# Drosophila melanogaster Atet (ABC transporter expressed in trachea, isoform A)

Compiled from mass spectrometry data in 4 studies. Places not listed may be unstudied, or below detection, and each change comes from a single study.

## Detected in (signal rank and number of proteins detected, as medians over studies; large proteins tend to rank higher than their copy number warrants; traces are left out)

• head [no. 3800 of 5800 (2 studies, 3200 to 4300)]
• prepupa [no. 4300 of 6900 (1 study)]

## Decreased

• P. entomophila infection (16 h) vs uninfected [dissected guts of adult male Drosophila melanogaster]: quantified only in male uninfected (n=5)
• P. entomophila infection (16 h) vs uninfected [dissected guts of adult female Drosophila melanogaster]: 3× (n=5)